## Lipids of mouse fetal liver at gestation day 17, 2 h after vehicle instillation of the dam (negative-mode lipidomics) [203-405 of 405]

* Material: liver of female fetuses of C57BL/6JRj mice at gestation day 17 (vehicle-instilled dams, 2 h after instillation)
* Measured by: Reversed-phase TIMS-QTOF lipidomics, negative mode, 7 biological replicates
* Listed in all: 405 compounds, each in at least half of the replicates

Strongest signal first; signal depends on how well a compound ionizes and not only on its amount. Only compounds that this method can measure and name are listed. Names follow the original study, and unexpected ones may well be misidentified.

molecule	detected_in
PE 18:0_24:6	7/7
PS 40:3	6/7
PC 21:1_21:1	6/7
PC 18:1_22:1	6/7
Cer 18:2;O2/20:0	7/7
PG 16:0_16:1	7/7
CL 18:2_18:2_18:2_18:2	7/7
PC 15:0_16:1	7/7
NAPE 20:4_20:3	7/7
Cer 42:0;O3	7/7
PE O-16:1_16:1	7/7
PE 18:1_24:0	6/7
PE 16:1_20:5	7/7
PG 16:0_16:0	7/7
LNAPE 20:4/N-18:2	6/7
PS 42:2	6/7
PE O-18:3_22:6	7/7
LPE O-18:2	7/7
PC 17:1_18:2	6/7
PC O-32:3	7/7
Cer 19:0;O2/24:1	7/7
PE 16:0_18:3	6/7
PE 16:1_16:1	7/7
PE 18:1_22:1	7/7
PC 20:4_22:4	6/7
MGDG O-13:0_18:1	7/7
HexCer 42:1;O3	6/7
LPC O-16:0	7/7
LPC 24:0	7/7
PC O-16:0_22:6	6/7
Cer 18:0;O2/16:2	7/7
PE 20:4_24:1	6/7
LNAPE 20:4/N-14:0	7/7
SM 20:1;O2/21:1	6/7
PC 20:4_22:5	6/7
SM 20:0;O2/16:0	6/7
PC 40:3	6/7
SM 34:2;O3	7/7
Cer 42:1;O3	7/7
PC 20:4_24:0	6/7
PE O-18:3_20:4	7/7
HexCer 44:2;O2	6/7
Cer 22:0;O2/18:0;O	7/7
PA 16:0_22:6	7/7
PC 38:0	6/7
LNAPE 22:6/N-18:0	6/7
NAPE 18:1_17:1	7/7
PC O-30:0	7/7
PC 18:2_24:0	6/7
PG 16:1_22:6	7/7
SL 18:0;O/16:1;O	7/7
PE O-40:3	7/7
HexCer 40:0;O3	6/7
SM 20:1;O2/13:0	7/7
NAPE 22:6_17:1	7/7
PE O-17:1_20:4	7/7
NAPE 18:0_24:5	6/7
PC 42:4	6/7
NAPE 20:4_22:0	7/7
PC 22:1_20:4	6/7
PA 16:0_20:4	5/7
PE 18:1_22:0	6/7
PS O-36:5	7/7
HexCer 18:0;O3/24:1	7/7
LPC O-18:1	7/7
PC 21:1_16:4	6/7
PE O-32:0	7/7
LPI 18:0	7/7
SL 17:0;O/16:0;O	7/7
PC O-40:7	6/7
PG 20:5_22:6	7/7
NAPE 24:5_18:1	5/7
Hex2Cer 42:1;O2	6/7
LPC 22:0	7/7
PC 20:2_20:2	6/7
PE O-17:1_22:4	7/7
PE 18:0_18:0	7/7
SM 19:1;O2/16:0	7/7
Cer 20:0;O2/24:5	7/7
LPC 14:0	7/7
Cer 22:0;O3/20:0;O	6/7
PE O-42:4	6/7
PC 18:1_24:2	6/7
SM 21:0;O2/17:0	6/7
PC 42:5	6/7
PE O-34:5	7/7
PE 20:3_22:6	7/7
PC 20:3_22:6	5/7
Cer 42:1;O2	7/7
NAPE 20:4_24:2	6/7
PG 16:0_22:6	6/7
CL 16:1_18:1_18:2_20:2	7/7
LPG 22:6	7/7
FA 18:1	7/7
LPC 17:0	7/7
PC 16:1_20:1	6/7
PC 44:5	6/7
Cer 19:0;O2/20:1	7/7
CL 16:1_18:1_18:2_18:2	7/7
LNAPE 20:4/N-17:1	7/7
PC 16:0_18:1;O	7/7
SM 19:1;O2/17:1	6/7
Cer 21:0;O3/19:0;O	7/7
FA 18:2	7/7
PE 18:1_24:1	6/7
PC 22:5_22:5	6/7
PC O-38:6	6/7
LPE 22:4	7/7
PG 16:1_16:1	6/7
HexCer 42:1;O2	7/7
SM 21:1;O2/17:1	7/7
SM 21:1;O2/18:0	7/7
NAPE 22:6_24:0	7/7
PE O-18:1_22:1	7/7
LPG 18:1	7/7
PC O-36:3	5/7
HexCer 40:2;O2	5/7
CL 16:1_18:2_18:2_18:2	7/7
PC 42:0	6/7
Cer 22:0;O2/18:1	7/7
PC 42:6	7/7
PC O-34:7	7/7
PA 16:0_16:0	7/7
PS 44:4	6/7
LNAPE 20:4/N-16:0	7/7
LPC 20:1	7/7
PC 14:0_15:0	7/7
LPC 20:0	7/7
PG 16:1_18:2	7/7
Cer 21:0;O2/19:1	7/7
SM 21:1;O2/19:2	6/7
PC 21:2_21:2	6/7
PE O-16:1_20:0	7/7
Cer 21:0;O2/21:1	7/7
HexCer 18:0;O3/16:0	5/7
PE O-17:1_18:1	7/7
NAPE 20:4_15:0	6/7
LPC 24:1	7/7
FAHFA 22:6/22:5	7/7
PC O-28:2_18:2	6/7
LPS 18:0	7/7
LPC O-18:0	7/7
LPC 18:3	7/7
NAPE 18:0_18:2	7/7
PC O-36:0	6/7
Cer 18:1;O2/22:0	6/7
PG 18:2_18:3	7/7
LPE 18:2	7/7
LPC 15:0	7/7
Cer 18:1;O2/26:0;O	7/7
LPG 22:5	7/7
Cer 19:0;O2/19:1	7/7
PC 44:2	6/7
PC 16:0_18:2;O2	7/7
Hex2Cer 42:2;O2	6/7
SM 34:0;O3	6/7
PC 26:0_20:5	7/7
NAPE 22:6_20:0	4/7
HexCer 21:0;O2/17:0	7/7
PC 24:0_22:6	6/7
PC 16:0_18:3;O	6/7
Cer 22:1;O2/20:1;O	6/7
PE O-36:0	7/7
PC 44:8	7/7
SL 17:0;O/16:1;O	7/7
PC O-30:2	7/7
PC 20:5_22:6	7/7
SL 17:0;O/15:0;O	7/7
SM 42:1;3O	7/7
HexCer 44:2;O3	7/7
HexCer 34:0;O3	4/7
HexCer 42:2;O3	5/7
HexCer 44:1;O3	7/7
NAPE 19:1_18:0	6/7
PC O-40:4	6/7
HexCer 14:2;O2/29:0	7/7
SL 17:0;O/15:1;O	7/7
Cer 16:0;O2/24:1	7/7
SM 42:0;O3	5/7
Cer 19:0;O2/21:1;O	7/7
PC O-32:2	5/7
PC 18:2_26:2	7/7
PC 36:1	7/7
LPE 20:1	7/7
Cer 20:0;O2/24:2	7/7
LPC 22:4	7/7
LPG 22:4	7/7
PC 18:1_18:1;O3	7/7
Cer 18:0;O2/26:0	7/7
PC 34:0	6/7
PC 16:0_22:6;O	6/7
HexCer 44:0;O3	5/7
PG O-19:1_20:4	7/7
NAPE 16:3_18:2	7/7
Cer 18:0;O2/16:1	7/7
Cer 14:1;O2/28:0;O	6/7
PC 44:7	4/7
PA 16:1_22:6	5/7
PS 16:1_16:1	5/7
HexCer 20:0;O3/24:1	4/7
Cer 22:0;O2/18:2	6/7
PG 16:2_18:2	4/7
HexCer 14:2;O2/32:0	4/7